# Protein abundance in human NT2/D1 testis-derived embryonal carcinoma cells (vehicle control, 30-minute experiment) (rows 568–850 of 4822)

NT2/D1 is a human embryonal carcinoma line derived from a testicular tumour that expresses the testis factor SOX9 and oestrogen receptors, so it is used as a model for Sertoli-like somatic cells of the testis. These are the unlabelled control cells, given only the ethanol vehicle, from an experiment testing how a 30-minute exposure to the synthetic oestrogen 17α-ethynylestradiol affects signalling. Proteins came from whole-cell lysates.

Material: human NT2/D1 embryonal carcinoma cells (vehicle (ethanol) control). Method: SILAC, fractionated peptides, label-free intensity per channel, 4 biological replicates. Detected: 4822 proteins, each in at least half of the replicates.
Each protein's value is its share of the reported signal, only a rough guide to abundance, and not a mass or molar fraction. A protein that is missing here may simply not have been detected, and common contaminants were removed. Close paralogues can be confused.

| Rank | Gene | Name | Amount (%) |
| --- | --- | --- | --- |
| 568 | DDX6 | Probable ATP-dependent RNA helicase DDX6 | 0.03 |
| 569 | CKAP5 | Cytoskeleton-associated protein 5 | 0.03 |
| 570 | HNRNPR | Heterogeneous nuclear ribonucleoprotein R | 0.03 |
| 571 | PUF60 | Poly(U)-binding-splicing factor PUF60 | 0.03 |
| 572 | KPNA4 | Importin subunit alpha-3 | 0.03 |
| 573 | TNPO1 | Transportin-1 | 0.03 |
| 574 | GNB1 | Guanine nucleotide-binding protein G(I)/G(S)/G(T) subunit beta-1 | 0.03 |
| 575 | RTCB | RNA-splicing ligase RtcB homolog | 0.03 |
| 576 | USP7 | Ubiquitin carboxyl-terminal hydrolase 7 | 0.03 |
| 577 | PRPF6 | Pre-mRNA-processing factor 6 | 0.03 |
| 578 | UGGT1 | UDP-glucose:glycoprotein glucosyltransferase 1 | 0.03 |
| 579 | NUDT21 | Cleavage and polyadenylation specificity factor subunit 5 | 0.03 |
| 580 | RNPEP | Aminopeptidase B | 0.03 |
| 581 | THRAP3 | Thyroid hormone receptor-associated protein 3 | 0.029 |
| 582 | KPNA6 | Importin subunit alpha-7 | 0.029 |
| 583 | VIT | Vitrin | 0.029 |
| 584 | MAGOH | Protein mago nashi homolog | 0.029 |
| 585 | HNRNPUL1 | Heterogeneous nuclear ribonucleoprotein U-like protein 1 | 0.029 |
| 586 | JPT2 | Jupiter microtubule associated homolog 2 | 0.029 |
| 587 | EIF3E | Eukaryotic translation initiation factor 3 subunit E | 0.029 |
| 588 | TBCA | Tubulin-specific chaperone A | 0.029 |
| 589 | RBM39 | RNA-binding protein 39 | 0.029 |
| 590 | TXNDC5 | Thioredoxin domain-containing protein 5 | 0.029 |
| 591 | FEN1 | Flap endonuclease 1 | 0.029 |
| 592 | CDC42 | Cell division control protein 42 homolog | 0.029 |
| 593 | NOMO2/NOMO3 | BOS complex subunit NOMO2 | 0.029 |
| 594 | RRBP1 | Ribosome-binding protein 1 | 0.029 |
| 595 | RPL34 | Large ribosomal subunit protein eL34 | 0.029 |
| 596 | USP10 | Ubiquitin carboxyl-terminal hydrolase 10 | 0.029 |
| 597 | TRA2B | Transformer-2 protein homolog beta | 0.029 |
| 598 | WASF2 | Actin-binding protein WASF2 | 0.028 |
| 599 | E2F6/CENPS/SH3BP2 | Transcription factor E2F6 | 0.028 |
| 600 | RTN4 | Reticulon-4 | 0.028 |
| 601 | EIF4A2 | Eukaryotic initiation factor 4A-II | 0.028 |
| 602 | BUB3 | Mitotic checkpoint protein BUB3 | 0.028 |
| 603 | EIF4G2 | Eukaryotic translation initiation factor 4 gamma 2 | 0.028 |
| 604 | DNM2 | Dynamin-2 | 0.028 |
| 605 | DPP3 | Dipeptidyl peptidase 3 | 0.028 |
| 606 | SPATS2 | Spermatogenesis-associated serine-rich protein 2 | 0.028 |
| 607 | RPL29 | Large ribosomal subunit protein eL29 | 0.028 |
| 608 | U2AF1/U2AF1L4 | Splicing factor U2AF 35 kDa subunit | 0.028 |
| 609 | SMARCA4 | SWI/SNF-related matrix-associated actin-dependent regulator of chromatin subfamily A member 4 | 0.028 |
| 610 | ELAVL1 | ELAV-like protein 1 | 0.028 |
| 611 | SAE1 | SUMO-activating enzyme subunit 1 | 0.028 |
| 612 | BAG6 | Large proline-rich protein BAG6 | 0.028 |
| 613 | QPRT | Nicotinate-nucleotide pyrophosphorylase [carboxylating] | 0.028 |
| 614 | CARNS1 | Carnosine synthase 1 | 0.028 |
| 615 | SLC25A4 | ADP/ATP translocase 1 | 0.028 |
| 616 | PSIP1 | PC4 and SFRS1-interacting protein | 0.028 |
| 617 | ACACA | Acetyl-CoA carboxylase 1 | 0.028 |
| 618 | HNRNPF | Heterogeneous nuclear ribonucleoprotein F | 0.028 |
| 619 | UBR4 | E3 ubiquitin-protein ligase UBR4 | 0.027 |
| 620 | RPL22L1 | Ribosomal protein eL22-like | 0.027 |
| 621 | SERPINB9 | Serpin B9 | 0.027 |
| 622 | GLRX3 | Glutaredoxin-3 | 0.027 |
| 623 | EIF2S2 | Eukaryotic translation initiation factor 2 subunit 2 | 0.027 |
| 624 | DNAJC7 | DnaJ homolog subfamily C member 7 | 0.027 |
| 625 | AIMP2 | Aminoacyl tRNA synthase complex-interacting multifunctional protein 2 | 0.027 |
| 626 | DRAXIN | Draxin | 0.027 |
| 627 | CLTA | Clathrin light chain A | 0.027 |
| 628 | SNRNP70 | U1 small nuclear ribonucleoprotein 70 kDa | 0.027 |
| 629 | PSMB2 | Proteasome subunit beta type-2 | 0.027 |
| 630 | HNRNPH3 | Heterogeneous nuclear ribonucleoprotein H3 | 0.027 |
| 631 | PPP2R2A | Serine/threonine-protein phosphatase 2A 55 kDa regulatory subunit B alpha isoform | 0.027 |
| 632 | ESRRB/OR2T8/KIAA2012 | Steroid hormone receptor ERR2 | 0.027 |
| 633 | NCBP1 | Nuclear cap-binding protein subunit 1 | 0.027 |
| 634 | DNMT3B | DNA (cytosine-5)-methyltransferase 3B | 0.027 |
| 635 | SIRT2 | NAD-dependent protein deacetylase sirtuin-2 | 0.027 |
| 636 | FUBP3 | Far upstream element-binding protein 3 | 0.027 |
| 637 | VAMP7 | Vesicle-associated membrane protein 7 | 0.027 |
| 638 | CAPRIN1 | Caprin-1 | 0.027 |
| 639 | CARD11 | Caspase recruitment domain-containing protein 11 | 0.026 |
| 640 | BASP1 | Brain acid soluble protein 1 | 0.026 |
| 641 | TXNDC17 | Thioredoxin domain-containing protein 17 | 0.026 |
| 642 | SMC2 | Structural maintenance of chromosomes protein 2 | 0.026 |
| 643 | SMC1A | Structural maintenance of chromosomes protein 1A | 0.026 |
| 644 | DPPA4 | Developmental pluripotency-associated protein 4 | 0.026 |
| 645 | ABCG1/PRR5L/SH2D4B | ATP-binding cassette sub-family G member 1 | 0.026 |
| 646 | ATXN10 | Ataxin-10 | 0.026 |
| 647 | RTRAF | RNA transcription, translation and transport factor protein | 0.026 |
| 648 | NSUN2 | RNA cytosine C(5)-methyltransferase NSUN2 | 0.026 |
| 649 | VDAC3 | Non-selective voltage-gated ion channel VDAC3 | 0.026 |
| 650 | CTNNA1 | Catenin alpha-1 | 0.026 |
| 651 | MARCKSL1 | MARCKS-related protein | 0.025 |
| 652 | SFN | 14-3-3 protein sigma | 0.025 |
| 653 | KCNK16/C8G | Potassium channel subfamily K member 16 | 0.025 |
| 654 | DBI | Acyl-CoA-binding protein | 0.025 |
| 655 | ANP32E | Acidic leucine-rich nuclear phosphoprotein 32 family member E | 0.025 |
| 656 | IGF2BP2 | Insulin-like growth factor 2 mRNA-binding protein 2 | 0.025 |
| 657 | OTUB1 | Ubiquitin thioesterase OTUB1 | 0.025 |
| 658 | TPD52L2 | Tumor protein D54 | 0.025 |
| 659 | FARSA | Phenylalanine--tRNA ligase alpha subunit | 0.025 |
| 660 | CBX3 | Chromobox protein homolog 3 | 0.025 |
| 661 | FBXO15 | F-box only protein 15 | 0.025 |
| 662 | DDX42 | ATP-dependent RNA helicase DDX42 | 0.025 |
| 663 | GNAI3 | Guanine nucleotide-binding protein G(i) subunit alpha-3 | 0.025 |
| 664 | BRIX1/GNLY | Ribosome biogenesis protein BRX1 homolog | 0.025 |
| 665 | IPO9 | Importin-9 | 0.025 |
| 666 | RPL21 | Large ribosomal subunit protein eL21 | 0.025 |
| 667 | RBM12 | RNA-binding protein 12 | 0.025 |
| 668 | ATP6V1A | V-type proton ATPase catalytic subunit A | 0.025 |
| 669 | PDAP1 | 28 kDa heat- and acid-stable phosphoprotein | 0.025 |
| 670 | CMAS | N-acylneuraminate cytidylyltransferase | 0.025 |
| 671 | SRRT | Serrate RNA effector molecule homolog | 0.024 |
| 672 | SRSF2 | Serine/arginine-rich splicing factor 2 | 0.024 |
| 673 | ALYREF | THO complex subunit 4 | 0.024 |
| 674 | CAPZA2 | F-actin-capping protein subunit alpha-2 | 0.024 |
| 675 | TXNDC12/LSM10/IL18RAP | Thioredoxin domain-containing protein 12 | 0.024 |
| 676 | PSMD6 | 26S proteasome non-ATPase regulatory subunit 6 | 0.024 |
| 677 | PGLS | 6-phosphogluconolactonase | 0.024 |
| 678 | KDM1A | Lysine-specific histone demethylase 1A | 0.024 |
| 679 | CNN2 | Calponin-2 | 0.024 |
| 680 | NOP2 | 28S rRNA (cytosine(4447)-C(5))-methyltransferase | 0.024 |
| 681 | ACSL3 | Fatty acid CoA ligase Acsl3 | 0.024 |
| 682 | USP47 | Ubiquitin carboxyl-terminal hydrolase 47 | 0.024 |
| 683 | TNPO3 | Transportin-3 | 0.024 |
| 684 | SRSF9 | Serine/arginine-rich splicing factor 9 | 0.024 |
| 685 | SMC4 | Structural maintenance of chromosomes protein 4 | 0.024 |
| 686 | SRSF5 | Serine/arginine-rich splicing factor 5 | 0.024 |
| 687 | GGCT | Gamma-glutamylcyclotransferase | 0.024 |
| 688 | NOP58 | Nucleolar protein 58 | 0.024 |
| 689 | RPA2 | Replication protein A 32 kDa subunit | 0.024 |
| 690 | SNRPA1 | U2 small nuclear ribonucleoprotein A' | 0.023 |
| 691 | ARHGAP1 | Rho GTPase-activating protein 1 | 0.023 |
| 692 | CRMP1 | Dihydropyrimidinase-related protein 1 | 0.023 |
| 693 | ETF1 | Eukaryotic peptide chain release factor subunit 1 | 0.023 |
| 694 | CACNA1C | Voltage-dependent L-type calcium channel subunit alpha-1C | 0.023 |
| 695 | RHOA | Transforming protein RhoA | 0.023 |
| 696 | PDCD5 | Programmed cell death protein 5 | 0.023 |
| 697 | UBA2 | SUMO-activating enzyme subunit 2 | 0.023 |
| 698 | MANF | Mesencephalic astrocyte-derived neurotrophic factor | 0.023 |
| 699 | CDC37 | Hsp90 co-chaperone Cdc37 | 0.023 |
| 700 | ALDH9A1 | 4-trimethylaminobutyraldehyde dehydrogenase | 0.023 |
| 701 | UBE2L3 | Ubiquitin-conjugating enzyme E2 L3 | 0.023 |
| 702 | RPA1 | Replication protein A 70 kDa DNA-binding subunit | 0.023 |
| 703 | DEK | Protein DEK | 0.023 |
| 704 | HMGB2 | High mobility group protein B2 | 0.023 |
| 705 | RPL35 | Large ribosomal subunit protein uL29 | 0.023 |
| 706 | UBQLN1 | Ubiquilin-1 | 0.022 |
| 707 | SMC3 | Structural maintenance of chromosomes protein 3 | 0.022 |
| 708 | HAT1 | Histone acetyltransferase type B catalytic subunit | 0.022 |
| 709 | SKP1 | S-phase kinase-associated protein 1 | 0.022 |
| 710 | MYL12A/MYL12B | Myosin regulatory light chain 12A | 0.022 |
| 711 | NANS | N-acetylneuraminate-9-phosphate synthase | 0.022 |
| 712 | DDX46 | Probable ATP-dependent RNA helicase DDX46 | 0.022 |
| 713 | UBE2K | Ubiquitin-conjugating enzyme E2 K | 0.022 |
| 714 | NOLC1 | Nucleolar and coiled-body phosphoprotein 1 | 0.022 |
| 715 | CAPNS1 | Calpain small subunit 1 | 0.022 |
| 716 | MFGE8 | Lactadherin | 0.022 |
| 717 | NAE1 | NEDD8-activating enzyme E1 regulatory subunit | 0.022 |
| 718 | MAGED2 | Melanoma-associated antigen D2 | 0.022 |
| 719 | STAM | Signal transducing adapter molecule 1 | 0.022 |
| 720 | SMS | Spermine synthase | 0.022 |
| 721 | TSN | Translin | 0.022 |
| 722 | PAFAH1B2 | Platelet-activating factor acetylhydrolase IB subunit alpha2 | 0.022 |
| 723 | LAMTOR2 | Ragulator complex protein LAMTOR2 | 0.022 |
| 724 | HMGB3 | High mobility group protein B3 | 0.022 |
| 725 | TARDBP | TAR DNA-binding protein 43 | 0.022 |
| 726 | PSMD10 | 26S proteasome non-ATPase regulatory subunit 10 | 0.022 |
| 727 | QARS1 | Glutamine--tRNA ligase | 0.022 |
| 728 | NRDC | Nardilysin | 0.022 |
| 729 | C12orf57 | Protein C10 | 0.022 |
| 730 | EIF3F | Eukaryotic translation initiation factor 3 subunit F | 0.022 |
| 731 | ERP44 | Endoplasmic reticulum resident protein 44 | 0.022 |
| 732 | XPO5 | Exportin-5 | 0.022 |
| 733 | PABPC4 | Polyadenylate-binding protein 4 | 0.021 |
| 734 | ADSL | Adenylosuccinate lyase | 0.021 |
| 735 | AKR1A1 | Aldo-keto reductase family 1 member A1 | 0.021 |
| 736 | ENAH | Protein enabled homolog | 0.021 |
| 737 | UBA3 | NEDD8-activating enzyme E1 catalytic subunit | 0.021 |
| 738 | DRG1 | Developmentally-regulated GTP-binding protein 1 | 0.021 |
| 739 | FANCI | Fanconi anemia group I protein | 0.021 |
| 740 | DNAJB1 | DnaJ homolog subfamily B member 1 | 0.021 |
| 741 | RSL1D1 | Ribosomal L1 domain-containing protein 1 | 0.021 |
| 742 | RAC1 | Ras-related C3 botulinum toxin substrate 1 | 0.021 |
| 743 | KCNMB3/CST9L/SIGLECL1 | Calcium-activated potassium channel subunit beta-3 | 0.021 |
| 744 | KIF5B | Kinesin-1 heavy chain | 0.021 |
| 745 | CDC5L | Cell division cycle 5-like protein | 0.021 |
| 746 | SLC25A24 | Mitochondrial adenyl nucleotide antiporter SLC25A24 | 0.021 |
| 747 | SGTA | Small glutamine-rich tetratricopeptide repeat-containing protein alpha | 0.021 |
| 748 | ABCE1 | ATP-binding cassette sub-family E member 1 | 0.021 |
| 749 | ANP32B | Acidic leucine-rich nuclear phosphoprotein 32 family member B | 0.021 |
| 750 | XPO7 | Exportin-7 | 0.021 |
| 751 | PRKCD | Protein kinase C delta type | 0.021 |
| 752 | ASNS | Asparagine synthetase [glutamine-hydrolyzing] | 0.021 |
| 753 | CYB5B | Cytochrome b5 type B | 0.021 |
| 754 | M6PR | Cation-dependent mannose-6-phosphate receptor | 0.021 |
| 755 | BTF3 | Transcription factor BTF3 | 0.021 |
| 756 | TESC/LY6G6F/TDP1 | Calcineurin B homologous protein 3 | 0.021 |
| 757 | APOE | Apolipoprotein E | 0.021 |
| 758 | HK2 | Hexokinase-2 | 0.021 |
| 759 | CYCS | Cytochrome c | 0.021 |
| 760 | TXNL1 | Thioredoxin-like protein 1 | 0.021 |
| 761 | FKBP3 | Peptidyl-prolyl cis-trans isomerase FKBP3 | 0.02 |
| 762 | CIAPIN1 | Anamorsin | 0.02 |
| 763 | ATXN2L | Ataxin-2-like protein | 0.02 |
| 764 | RANGAP1 | Ran GTPase-activating protein 1 | 0.02 |
| 765 | WDR12 | Ribosome biogenesis protein WDR12 | 0.02 |
| 766 | OPRM1 | Mu-type opioid receptor | 0.02 |
| 767 | FBL | rRNA 2'-O-methyltransferase fibrillarin | 0.02 |
| 768 | SART3 | Spliceosome associated factor 3, U4/U6 recycling protein | 0.02 |
| 769 | TCTN1/ERVK-8 | Tectonic-1 | 0.02 |
| 770 | SRSF11 | Serine/arginine-rich splicing factor 11 | 0.02 |
| 771 | ACTR2 | Actin-related protein 2 | 0.02 |
| 772 | ARPC2 | Actin-related protein 2/3 complex subunit 2 | 0.02 |
| 773 | ITGB1 | Integrin beta-1 | 0.02 |
| 774 | NUDT5 | ADP-sugar pyrophosphatase | 0.02 |
| 775 | NOP56 | Nucleolar protein 56 | 0.02 |
| 776 | DIS3 | Exosome complex exonuclease RRP44 | 0.02 |
| 777 | ARPC1A | Actin-related protein 2/3 complex subunit 1A | 0.02 |
| 778 | PLAA | Phospholipase A-2-activating protein | 0.02 |
| 779 | BZW1 | eIF5-mimic protein 2 | 0.02 |
| 780 | CALD1 | Caldesmon | 0.02 |
| 781 | HELLS | Lymphoid-specific helicase | 0.02 |
| 782 | SH3BGRL | Adapter SH3BGRL | 0.02 |
| 783 | NEDD8 | Ubiquitin-like protein NEDD8 | 0.02 |
| 784 | CORO1C | Coronin-1C | 0.019 |
| 785 | EIF4B | Eukaryotic translation initiation factor 4B | 0.019 |
| 786 | SAFB2 | Scaffold attachment factor B2 | 0.019 |
| 787 | CD81 | CD81 antigen | 0.019 |
| 788 | IPO4 | Importin-4 | 0.019 |
| 789 | PAFAH1B3 | Platelet-activating factor acetylhydrolase IB subunit alpha1 | 0.019 |
| 790 | PRRC2C | Protein PRRC2C | 0.019 |
| 791 | LAMP1 | Lysosome-associated membrane glycoprotein 1 | 0.019 |
| 792 | STAT1 | Signal transducer and activator of transcription 1-alpha/beta | 0.019 |
| 793 | CFAP410 | Cilia- and flagella-associated protein 410 | 0.019 |
| 794 | PSMA8/EVC2 | Proteasome subunit alpha-type 8 | 0.019 |
| 795 | TRMT112 | Multifunctional methyltransferase subunit TRM112-like protein | 0.019 |
| 796 | PSMB3 | Proteasome subunit beta type-3 | 0.019 |
| 797 | AIMP1 | Aminoacyl tRNA synthase complex-interacting multifunctional protein 1 | 0.019 |
| 798 | ARCN1 | Coatomer subunit delta | 0.019 |
| 799 | WDHD1 | WD repeat and HMG-box DNA-binding protein 1 | 0.019 |
| 800 | USP9X | Ubiquitin carboxyl-terminal hydrolase 9X | 0.019 |
| 801 | UNKL | Putative E3 ubiquitin-protein ligase UNKL | 0.019 |
| 802 | SF3B4 | Splicing factor 3B subunit 4 | 0.019 |
| 803 | PSMA3 | Proteasome subunit alpha type-3 | 0.019 |
| 804 | ZNF680/SDR16C5 | Zinc finger protein 680 | 0.019 |
| 805 | TBRG4 | FAST kinase domain-containing protein 4 | 0.019 |
| 806 | BOLA2 | BolA-like protein 2 | 0.019 |
| 807 | GET3 | ATPase GET3 | 0.019 |
| 808 | RRM1 | Ribonucleoside-diphosphate reductase large subunit | 0.019 |
| 809 | AP3D1 | AP-3 complex subunit delta-1 | 0.019 |
| 810 | RPL36AL | Ribosomal protein eL42-like | 0.019 |
| 811 | H2AZ2 | Histone H2A.V | 0.019 |
| 812 | OVCH1/CCDC168 | Ovochymase-1 | 0.019 |
| 813 | BTF3L4 | Transcription factor BTF3 homolog 4 | 0.018 |
| 814 | DCTN1 | Dynactin subunit 1 | 0.018 |
| 815 | C9orf78 | Splicing factor C9orf78 | 0.018 |
| 816 | GSTO1 | Glutathione S-transferase omega-1 | 0.018 |
| 817 | HNRNPDL | Heterogeneous nuclear ribonucleoprotein D-like | 0.018 |
| 818 | FBXL6 | F-box/LRR-repeat protein 6 | 0.018 |
| 819 | ZYX | Zyxin | 0.018 |
| 820 | THOP1 | Thimet oligopeptidase | 0.018 |
| 821 | VPS35 | Vacuolar protein sorting-associated protein 35 | 0.018 |
| 822 | SUGT1 | Protein SGT1 homolog | 0.018 |
| 823 | PAPSS1 | Bifunctional 3'-phosphoadenosine 5'-phosphosulfate synthase 1 | 0.018 |
| 824 | NUP155 | Nuclear pore complex protein Nup155 | 0.018 |
| 825 | UROD | Uroporphyrinogen decarboxylase | 0.018 |
| 826 | ERLIN2 | Erlin-2 | 0.018 |
| 827 | SF1 | Splicing factor 1 | 0.018 |
| 828 | SUB1 | Activated RNA polymerase II transcriptional coactivator p15 | 0.018 |
| 829 | MTOR | Serine/threonine-protein kinase mTOR | 0.018 |
| 830 | CARHSP1 | Calcium-regulated heat-stable protein 1 | 0.018 |
| 831 | MT2A/MT1G | Metallothionein-2 | 0.018 |
| 832 | RAB2A | Ras-related protein Rab-2A | 0.018 |
| 833 | TXLNA | Alpha-taxilin | 0.018 |
| 834 | UGDH | UDP-glucose 6-dehydrogenase | 0.018 |
| 835 | CD9 | CD9 antigen | 0.018 |
| 836 | DIPK2A | Divergent protein kinase domain 2A | 0.018 |
| 837 | TMSB15B | Thymosin beta-15B | 0.018 |
| 838 | EMG1 | Ribosomal RNA small subunit methyltransferase NEP1 | 0.018 |
| 839 | LARP1 | La-related protein 1 | 0.018 |
| 840 | TOMM34 | Mitochondrial import receptor subunit TOM34 | 0.018 |
| 841 | AK9 | Adenylate kinase 9 | 0.018 |
| 842 | RRP1B | Ribosomal RNA processing protein 1 homolog B | 0.018 |
| 843 | USP14 | Ubiquitin carboxyl-terminal hydrolase 14 | 0.018 |
| 844 | ZNF718/DAB1 | Zinc finger protein 718 | 0.018 |
| 845 | TMT1A | Thiol S-methyltransferase TMT1A | 0.018 |
| 846 | MYBBP1A | Myb-binding protein 1A | 0.018 |
| 847 | XRN2 | 5'-3' exoribonuclease 2 | 0.018 |
| 848 | CORO1B | Coronin-1B | 0.017 |
| 849 | DAZAP1 | DAZ-associated protein 1 | 0.017 |
| 850 | SUPT5H | Transcription elongation factor SPT5 | 0.017 |